Title: Protein content of extracellular vesicles from the human immortalized liver cell line MIHA (rows 1–297 of 1783)

Extracellular vesicles were collected by differential ultracentrifugation from the culture medium of MIHA cells, an immortalized non-tumorigenic human hepatocyte line, and analysed by label-free LC-MS/MS. The cells were grown in medium with fetal bovine serum that had been depleted of vesicles beforehand. These vesicles served as the normal-liver reference for vesicles from hepatocellular carcinoma cells.

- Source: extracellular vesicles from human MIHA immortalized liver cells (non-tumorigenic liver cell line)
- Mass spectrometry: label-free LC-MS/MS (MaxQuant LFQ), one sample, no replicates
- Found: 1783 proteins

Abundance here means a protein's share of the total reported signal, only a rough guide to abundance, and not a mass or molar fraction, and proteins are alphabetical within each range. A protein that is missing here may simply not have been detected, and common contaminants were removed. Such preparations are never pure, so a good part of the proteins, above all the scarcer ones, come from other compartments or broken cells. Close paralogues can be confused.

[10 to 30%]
gene,name,known location
FASN,Fatty acid synthase,cytoplasm and melanosome

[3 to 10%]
gene name,protein,known location
CLTC,Clathrin heavy chain 1,cytoplasmic vesicle membrane and membrane
FN1,Fibronectin,
LGALS3BP,Galectin-3-binding protein,secreted and extracellular space

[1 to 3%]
gene,protein,known location
ACTB,"Actin, cytoplasmic 1",cytoplasm and cytoskeleton
AKR1C1,Aldo-keto reductase family 1 member C1,cytoplasm and cytosol
EEF1A1,Elongation factor 1-alpha 1,cytoplasm and nucleus
GAPDH,Glyceraldehyde-3-phosphate dehydrogenase,cytoplasm and cytosol
MVP,Major vault protein,cytoplasm and nucleus
PKM,Pyruvate kinase PKM,cytoplasm and nucleus
PRKDC,DNA-dependent protein kinase catalytic subunit,nucleus and nucleolus
RELN,Reelin,secreted and extracellular space
TUBA1B,Tubulin alpha-1B chain,cytoplasm and cytoskeleton
TUBB4B,Tubulin beta-4B chain,cytoplasm and cytoskeleton
UGDH,UDP-glucose 6-dehydrogenase,

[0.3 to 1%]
gene,name,known location
ACLY,ATP-citrate synthase,cytoplasm and cytosol
AHCY,Adenosylhomocysteinase,cytoplasm and melanosome
APOE,Apolipoprotein E,secreted and extracellular space
ATIC,Bifunctional purine biosynthesis protein ATIC,cytoplasm and cytosol
ATP1A1,Sodium/potassium-transporting ATPase subunit alpha-1,cell membrane and basolateral cell membrane
C3,Complement C3,secreted and cell surface
CCT2,T-complex protein 1 subunit beta,cytoplasm
CCT3,T-complex protein 1 subunit gamma,cytoplasm
CCT5,T-complex protein 1 subunit epsilon,cytoplasm and cytoskeleton
CCT6A,T-complex protein 1 subunit zeta,cytoplasm
CEMIP,Cell migration-inducing and hyaluronan-binding protein,nucleus and cytoplasm
CLU,Clusterin,secreted and cytoplasm
DHX9,ATP-dependent RNA helicase A,nucleus and nucleoplasm
DYNC1H1,Cytoplasmic dynein 1 heavy chain 1,cytoplasm and cytoskeleton
EEF2,Elongation factor 2,cytoplasm and nucleus
EPRS1,Bifunctional glutamate/proline--tRNA ligase,cytoplasm and cytosol
FLNA,Filamin-A,cytoplasm and cell cortex
HSP90AA1,Heat shock protein HSP 90-alpha,nucleus and cytoplasm
HSP90AB1,Heat shock protein HSP 90-beta,cytoplasm and melanosome
HSPA1A/HSPA1B,Heat shock 70 kDa protein 1A,cytoplasm and nucleus
HSPA8,Heat shock cognate 71 kDa protein,cytoplasm and melanosome
MAN1A1,"Mannosyl-oligosaccharide 1,2-alpha-mannosidase IA",Golgi
PDCD6IP,Programmed cell death 6-interacting protein,cytoplasm and cytosol
RPSA,Small ribosomal subunit protein uS2,cell membrane and cytoplasm
SDCBP,Syntenin-1,cell junction and focal adhesion
SULT1A4/SULT1A3,Sulfotransferase 1A4,cytoplasm
TCP1,T-complex protein 1 subunit alpha,cytoplasm and cytosol
TLN1,Talin-1,cell projection and ruffle membrane
TUBB,Tubulin beta chain,cytoplasm and cytoskeleton
XRCC5,X-ray repair cross-complementing protein 5,nucleus and nucleolus

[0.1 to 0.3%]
gene,description,known location
AARS1,"Alanine--tRNA ligase, cytoplasmic",cytoplasm and nucleus
ACTC1/ACTA1,"Actin, alpha cardiac muscle 1",cytoplasm and cytoskeleton
ADAM10,Disintegrin and metalloproteinase domain-containing protein 10,cell membrane and Golgi
AKR1B10,Aldo-keto reductase family 1 member B10,lysosome and secreted
AKR1C3,Aldo-keto reductase family 1 member C3,cytoplasm
ALDH1A1,Aldehyde dehydrogenase 1A1,cytoplasm and cytosol
ANGPTL8,Angiopoietin-like protein 8,secreted
ANXA4,Annexin A4,zymogen granule membrane
ANXA5,Annexin A5,
ANXA6,Annexin A6,cytoplasm and melanosome
ATP5F1B,"ATP synthase F(1) complex subunit beta, mitochondrial",mitochondrion
BSG,Basigin,melanosome and cell membrane
CAP1,Adenylyl cyclase-associated protein 1,cell membrane
CCT4,T-complex protein 1 subunit delta,cytoplasm and melanosome
CCT7,T-complex protein 1 subunit eta,cytoplasm
CCT8,T-complex protein 1 subunit theta,cytoplasm and cytoskeleton
CD9,CD9 antigen,cell membrane and membrane
CLIC1,Chloride intracellular channel protein 1,nucleus and cytoplasm
COPA,Coatomer subunit alpha,cytoplasm and Golgi
COPB1,Coatomer subunit beta,cytoplasm and Golgi
COPB2,Coatomer subunit beta',cytoplasm and cytosol
COPG1,Coatomer subunit gamma-1,cytoplasm and Golgi
DARS1,"Aspartate--tRNA ligase, cytoplasmic",cytoplasm and cytosol
DDX17,Probable ATP-dependent RNA helicase DDX17,nucleus and nucleolus
DIP2B,Disco-interacting protein 2 homolog B,cell projection and dendrite
DPYSL2,Dihydropyrimidinase-related protein 2,cytoplasm and cytosol
EEF1G,Elongation factor 1-gamma,
EIF2B2,Translation initiation factor eIF2B subunit beta,cytoplasm and cytosol
EIF3A,Eukaryotic translation initiation factor 3 subunit A,cytoplasm
EIF3C/EIF3CL,Eukaryotic translation initiation factor 3 subunit C,cytoplasm
EIF4A1,Eukaryotic initiation factor 4A-I,cytoplasm and perinuclear region
ELP1,Elongator complex protein 1,cytoplasm and nucleus
EMILIN1,EMILIN-1,secreted and extracellular space
EML4,Echinoderm microtubule-associated protein-like 4,cytoplasm and cytoskeleton
ENO1,Alpha-enolase,cytoplasm and cell membrane
EPPK1,Epiplakin,cytoplasm and cytoskeleton
GANAB,Neutral alpha-glucosidase AB,endoplasmic reticulum and Golgi
GCN1,Stalled ribosome sensor GCN1,cytoplasm
GFPT1,Glutamine--fructose-6-phosphate aminotransferase [isomerizing] 1,
GLG1,Golgi apparatus protein 1,Golgi and cytoplasm
HNRNPK,Heterogeneous nuclear ribonucleoprotein K,cytoplasm and nucleus
IARS1,"Isoleucine--tRNA ligase, cytoplasmic",cytoplasm and cytosol
IDH1,Isocitrate dehydrogenase [NADP] cytoplasmic,cytoplasm and cytosol
IGF2R,Cation-independent mannose-6-phosphate receptor,Golgi and endosome membrane
IGSF8,Immunoglobulin superfamily member 8,cell membrane
ITGB3,Integrin beta-3,cell membrane and cell projection
LAMP1,Lysosome-associated membrane glycoprotein 1,lysosome and endosome membrane
MARS1,"Methionine--tRNA ligase, cytoplasmic",cytoplasm and cytosol
MTHFD1,"C-1-tetrahydrofolate synthase, cytoplasmic",cytoplasm
MYH9,Myosin-9,cytoplasm and cytoskeleton
NQO1,NAD(P)H dehydrogenase [quinone] 1,cytoplasm and cytosol
PCK2,"Phosphoenolpyruvate carboxykinase [GTP], mitochondrial",mitochondrion
PGAM1,Phosphoglycerate mutase 1,
PGK1,Phosphoglycerate kinase 1,cytoplasm and cytosol
POSTN,,
PPIA,Peptidyl-prolyl cis-trans isomerase A,cytoplasm and secreted
PPP1CB,Serine/threonine-protein phosphatase PP1-beta catalytic subunit,cytoplasm and nucleus
PRPF19,Pre-mRNA-processing factor 19,nucleus and nucleoplasm
PSMC3,26S proteasome regulatory subunit 6A,cytoplasm and nucleus
PSMC4,26S proteasome regulatory subunit 6B,cytoplasm and nucleus
PSMC5,26S proteasome regulatory subunit 8,cytoplasm and nucleus
PSMD13,26S proteasome non-ATPase regulatory subunit 13,
PSMD2,26S proteasome non-ATPase regulatory subunit 2,
Q59E93,Aminopeptidase,
Q59GM9,"Alpha-1,4 glucan phosphorylase",
QARS1,Glutamine--tRNA ligase,cytoplasm and cytosol
RAB7A,Ras-related protein Rab-7a,cytoplasmic vesicle and phagosome membrane
RACK1,Small ribosomal subunit protein RACK1,cell membrane and cytoplasm
RAN,GTP-binding nuclear protein Ran,nucleus and cytoplasm
RAP1B/RAP1BL,Ras-related protein Rap-1b,cell membrane and cytoplasm
RARS1,"Arginine--tRNA ligase, cytoplasmic",cytoplasm and cytosol
RDX,Radixin,cell membrane and cytoplasm
RPS27A,Ubiquitin-ribosomal protein eS31 fusion protein,cytoplasm and nucleus
SLC2A1,"Solute carrier family 2, facilitated glucose transporter member 1",cell membrane and melanosome
SLC38A2,Sodium-coupled neutral amino acid symporter 2,cell membrane
SLC39A14,Metal cation symporter ZIP14,cell membrane and apical cell membrane
SLC3A2,Amino acid transporter heavy chain SLC3A2,apical cell membrane and cell membrane
SNRNP200,U5 small nuclear ribonucleoprotein 200 kDa helicase,nucleus
SULT1A1,Sulfotransferase 1A1,cytoplasm
SULT2A1,Sulfotransferase 2A1,cytoplasm
TFRC,Transferrin receptor protein 1,cell membrane and melanosome
TPP2,Tripeptidyl-peptidase 2,cytoplasm and nucleus
TSPAN4,Tetraspanin-4,cell membrane
TUBB3,Tubulin beta-3 chain,cytoplasm and cytoskeleton
UBA1,Ubiquitin-like modifier-activating enzyme 1,cytoplasm and mitochondrion
VARS1,Valine--tRNA ligase,
VCP,Transitional endoplasmic reticulum ATPase,cytoplasm and cytosol
WDR1,WD repeat-containing protein 1,cytoplasm and cytoskeleton
XRCC6,X-ray repair cross-complementing protein 6,nucleus and chromosome
YWHAZ,14-3-3 protein zeta/delta,cytoplasm and melanosome

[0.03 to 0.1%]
gene,protein name,known location
ABCB1,ATP-dependent translocase ABCB1,cell membrane and apical cell membrane
ACACA,Acetyl-CoA carboxylase 1,cytoplasm and cytosol
ACAT2,"Acetyl-CoA acetyltransferase, cytosolic",cytoplasm and cytosol
ACSL4,Long-chain-fatty-acid--CoA ligase 4,mitochondrion and peroxisome
ACTR1A,Alpha-centractin,cytoplasm and cytoskeleton
ACTR2,Actin-related protein 2,cytoplasm and cytoskeleton
ACTR3,Actin-related protein 3,cytoplasm and cytoskeleton
ADH5,Alcohol dehydrogenase class-3,cytoplasm
AIMP1,Aminoacyl tRNA synthase complex-interacting multifunctional protein 1,nucleus and cytoplasm
AIMP2,Aminoacyl tRNA synthase complex-interacting multifunctional protein 2,cytoplasm and cytosol
AKR1A1,Aldo-keto reductase family 1 member A1,cytoplasm and cytosol
AKR1B1,Aldo-keto reductase family 1 member B1,cytoplasm
AKR1C2,Aldo-keto reductase family 1 member C2,cytoplasm and cytosol
AKR1D1,Aldo-keto reductase family 1 member D1,cytoplasm
AP3B1,AP-3 complex subunit beta-1,cytoplasmic vesicle and clathrin-coated vesicle membrane
APOA5,Apolipoprotein A-V,secreted and early endosome
APRT,Adenine phosphoribosyltransferase,cytoplasm
ARF1,ADP-ribosylation factor 1,Golgi and synapse
ASGR1,Asialoglycoprotein receptor 1,membrane and secreted
ASS1,Argininosuccinate synthase,cytoplasm and cytosol
ATP6V1A,V-type proton ATPase catalytic subunit A,cytoplasm and cytosol
BUB3,Mitotic checkpoint protein BUB3,nucleus and chromosome
CAD,Multifunctional protein CAD,cytoplasm and nucleus
CCL20,C-C motif chemokine 20,secreted
CCN2,CCN family member 2,secreted and extracellular space
CFL1,Cofilin-1,nucleus and cytoplasm
COMT,Catechol O-methyltransferase,cytoplasm and cell membrane
CS,"Citrate synthase, mitochondrial",mitochondrion
CSE1L,Exportin-2,cytoplasm and nucleus
CTSB,Cathepsin B,lysosome and melanosome
CTSD,Cathepsin D,lysosome and melanosome
DDX1,ATP-dependent RNA helicase DDX1,nucleus and cytoplasm
DDX39B,Spliceosome RNA helicase DDX39B,nucleus and cytoplasm
DDX3X,ATP-dependent RNA helicase DDX3X,cell membrane and nucleus
DDX5,Probable ATP-dependent RNA helicase DDX5,nucleus and nucleolus
DHX15,ATP-dependent RNA helicase DHX15,nucleus and nucleolus
EIF3B,Eukaryotic translation initiation factor 3 subunit B,cytoplasm and stress granule
EIF3D,Eukaryotic translation initiation factor 3 subunit D,cytoplasm
EIF3E,Eukaryotic translation initiation factor 3 subunit E,cytoplasm and nucleus
EIF3L,Eukaryotic translation initiation factor 3 subunit L,cytoplasm
EIF4A3,Eukaryotic initiation factor 4A-III,nucleus and cytoplasm
EIF6,Eukaryotic translation initiation factor 6,cytoplasm and nucleus
EPCAM,Epithelial cell adhesion molecule,lateral cell membrane and cell junction
ESD,S-formylglutathione hydrolase,cytoplasm and cytoplasmic vesicle
FARSA,Phenylalanine--tRNA ligase alpha subunit,cytoplasm
FARSB,Phenylalanine--tRNA ligase beta subunit,cytoplasm
FSCN1,Fascin,cytoplasm and cytosol
G6PD,Glucose-6-phosphate 1-dehydrogenase,cytoplasm and cytosol
GAA,Lysosomal alpha-glucosidase,lysosome
GARS1,Glycine--tRNA ligase,cytoplasm and cell projection
GMDS,"GDP-mannose 4,6 dehydratase",
GMPS,GMP synthase [glutamine-hydrolyzing],cytoplasm and cytosol
GNAI2,Guanine nucleotide-binding protein G(i) subunit alpha-2,cytoplasm and cytoskeleton
GNB1,Guanine nucleotide-binding protein G(I)/G(S)/G(T) subunit beta-1,
GNB2,Guanine nucleotide-binding protein G(I)/G(S)/G(T) subunit beta-2,cytoplasm and perinuclear region
GPI,Glucose-6-phosphate isomerase,cytoplasm and secreted
GPRC5C,G-protein coupled receptor family C group 5 member C,cell membrane and cytoplasmic vesicle membrane
H2BC12/H2BC12L,Histone H2B type 1-K,nucleus and chromosome
H3C15,Histone H3.2,nucleus and chromosome
H4C1,Histone H4,nucleus and chromosome
HLA-A,"HLA class I histocompatibility antigen, A alpha chain",cell membrane and endoplasmic reticulum
HMGCS1,"Hydroxymethylglutaryl-CoA synthase, cytoplasmic",cytoplasm
HNRNPF,Heterogeneous nuclear ribonucleoprotein F,nucleus and nucleoplasm
HNRNPL,Heterogeneous nuclear ribonucleoprotein L,nucleus and nucleoplasm
HNRNPM,Heterogeneous nuclear ribonucleoprotein M,nucleus and nucleolus
HNRNPU,Heterogeneous nuclear ribonucleoprotein U,nucleus and chromosome
HSP90B1,Endoplasmin,endoplasmic reticulum and sarcoplasmic reticulum lumen
HSPA4,Heat shock 70 kDa protein 4,cytoplasm
HSPA5,Endoplasmic reticulum chaperone BiP,endoplasmic reticulum and melanosome
HYOU1,Hypoxia up-regulated protein 1,endoplasmic reticulum
IFITM3,Interferon-induced transmembrane protein 3,cell membrane and late endosome membrane
IMPDH2,Inosine-5'-monophosphate dehydrogenase 2,cytoplasm and nucleus
IQGAP2,Ras GTPase-activating-like protein IQGAP2,
ITGA2,Integrin alpha-2,membrane
ITGB1,Integrin beta-1,cell membrane and cell projection
KHDRBS1,"KH domain-containing, RNA-binding, signal transduction-associated protein 1",nucleus and cytoplasm
KPNB1,Importin subunit beta-1,cytoplasm and nucleus
KRT8,"Keratin, type II cytoskeletal 8",cytoplasm and nucleus
LAMP2,Lysosome-associated membrane glycoprotein 2,lysosome and endosome membrane
LARS1,"Leucine--tRNA ligase, cytoplasmic",cytoplasm
LDHA,L-lactate dehydrogenase A chain,cytoplasm
MAP4K4,non-specific serine/threonine protein kinase,
MAPK1,Mitogen-activated protein kinase 1,cytoplasm and cytoskeleton
MATR3,Matrin-3,nucleus
MDH2,"Malate dehydrogenase, mitochondrial",mitochondrion
MFGE8,Lactadherin,membrane and secreted
MPST,3-mercaptopyruvate sulfurtransferase,cytoplasm and mitochondrion
NANS,N-acetylneuraminate-9-phosphate synthase,
NARS1,"Asparagine--tRNA ligase, cytoplasmic",cytoplasm
NDRG1,Protein NDRG1,cytoplasm and cytosol
NMT1,Glycylpeptide N-tetradecanoyltransferase 1,cytoplasm and cytosol
NONO,Non-POU domain-containing octamer-binding protein,nucleus and nucleolus
NPC1,NPC intracellular cholesterol transporter 1,late endosome membrane and lysosome
NPM1,Nucleophosmin,nucleus and nucleolus
OLA1,Obg-like ATPase 1,cytoplasm and nucleus
P4HB,Protein disulfide-isomerase,endoplasmic reticulum and melanosome
PABPC1,Polyadenylate-binding protein 1,cytoplasm and stress granule
PARP4,Protein mono-ADP-ribosyltransferase PARP4,cytoplasm and nucleus
PCYT2,Ethanolamine-phosphate cytidylyltransferase,
PDIA3,Protein disulfide-isomerase A3,endoplasmic reticulum and melanosome
PEG10,Retrotransposon-derived protein PEG10,extracellular vesicle membrane and cytoplasm
PGM1,Phosphoglucomutase-1,cytoplasm
PHGDH,D-3-phosphoglycerate dehydrogenase,
PLEC,Plectin,cytoplasm and cytoskeleton
PLOD1,"Procollagen-lysine,2-oxoglutarate 5-dioxygenase 1",rough endoplasmic reticulum membrane
PPP2CA,Serine/threonine-protein phosphatase 2A catalytic subunit alpha isoform,cytoplasm and nucleus
PPP2R1A,Serine/threonine-protein phosphatase 2A 65 kDa regulatory subunit A alpha isoform,cytoplasm and nucleus
PRDX1,Peroxiredoxin-1,cytoplasm and melanosome
PRMT1,Protein arginine N-methyltransferase 1,nucleus and nucleoplasm
PRMT5,Protein arginine N-methyltransferase 5,cytoplasm and nucleus
PRPF8,Pre-mRNA-processing-splicing factor 8,nucleus
PSAT1,Phosphoserine aminotransferase,
PSMC1,26S proteasome regulatory subunit 4,cytoplasm and nucleus
PSMC2,26S proteasome regulatory subunit 7,cytoplasm
PSMC6,26S proteasome regulatory subunit 10B,cytoplasm and nucleus
PSMD1,26S proteasome non-ATPase regulatory subunit 1,
PSMD11,26S proteasome non-ATPase regulatory subunit 11,nucleus and cytoplasm
PSMD3,26S proteasome non-ATPase regulatory subunit 3,
PTGFRN,Prostaglandin F2 receptor negative regulator,endoplasmic reticulum and Golgi
PYGL,"Glycogen phosphorylase, liver form",cytoplasm and cytosol
RAB1A,Ras-related protein Rab-1A,Golgi and endoplasmic reticulum
RBBP4,Histone-binding protein RBBP4,nucleus and chromosome
RHOA,Transforming protein RhoA,cell membrane and cytoplasm
RPL10A,Large ribosomal subunit protein uL1,cytoplasm
RPL12,Large ribosomal subunit protein uL11,cytoplasm
RPL5,Large ribosomal subunit protein uL18,cytoplasm and nucleus
RPLP0,Large ribosomal subunit protein uL10,nucleus and cytoplasm
RPLP2,Large ribosomal subunit protein P2,
RPS3,Small ribosomal subunit protein uS3,cytoplasm and nucleus
RPS6KA3,Ribosomal protein S6 kinase alpha-3,nucleus and cytoplasm
RTCB,RNA-splicing ligase RtcB homolog,nucleus and cytoplasm
RUVBL1,RuvB-like 1,nucleus and nucleoplasm
SARS1,"Serine--tRNA ligase, cytoplasmic",cytoplasm and nucleus
SCARB2,Lysosome membrane protein 2,lysosome
SEC23A,Protein transport protein Sec23A,cytoplasmic vesicle and copii-coated vesicle membrane
SEC31A,Protein transport protein Sec31A,cytoplasm and cytoplasmic vesicle
SEPTIN2,Septin-2,cytoplasm and cytoskeleton
SERINC5,Serine incorporator 5,cell membrane and cytoplasm
SERPINE1,Plasminogen activator inhibitor 1,secreted
SF3B1,Splicing factor 3B subunit 1,nucleus
SLC1A5,Neutral amino acid transporter B(0),cell membrane and melanosome
SND1,Staphylococcal nuclease domain-containing protein 1,cytoplasm and nucleus
SRM,Spermidine synthase,
SRSF1,Serine/arginine-rich splicing factor 1,cytoplasm and nucleus
STOM,Stomatin,cell membrane and cytoplasm
TAGLN2,Transgelin-2,
TFPI,Tissue factor pathway inhibitor,secreted and microsome membrane
TKFC,Triokinase/FMN cyclase,
TKT,Transketolase,
TM9SF2,Transmembrane 9 superfamily member 2,endosome membrane and Golgi
TOP2A,DNA topoisomerase 2-alpha,cytoplasm and nucleus
TPI1,Triosephosphate isomerase,cytoplasm
TSPAN14,Tetraspanin-14,cell membrane
TTLL12,Tubulin--tyrosine ligase-like protein 12,cytoplasm and midbody
TTYH3,Protein tweety homolog 3,cell membrane
TUBA1C,Tubulin alpha-1C chain,cytoplasm and cytoskeleton
UBR4,E3 ubiquitin-protein ligase UBR4,cytoplasm and cytoskeleton
USP7,Ubiquitin carboxyl-terminal hydrolase 7,nucleus and cytoplasm
VPS35,Vacuolar protein sorting-associated protein 35,cytoplasm and membrane
XPO1,Exportin-1,cytoplasm and nucleus
YWHAE,14-3-3 protein epsilon,nucleus and cytoplasm
YWHAQ,14-3-3 protein theta,cytoplasm

Classic vesicle proteins such as syntenin-1 (SDCBP), ALIX (PDCD6IP), CD9 and PTGFRN are detected, alongside hepatocyte-secreted proteins such as apolipoprotein E, complement C3, clusterin and ANGPTL8. Pellets from ultracentrifugation also collect secreted and extracellular matrix proteins such as fibronectin and galectin-3-binding protein, so not every protein here is necessarily carried inside vesicles.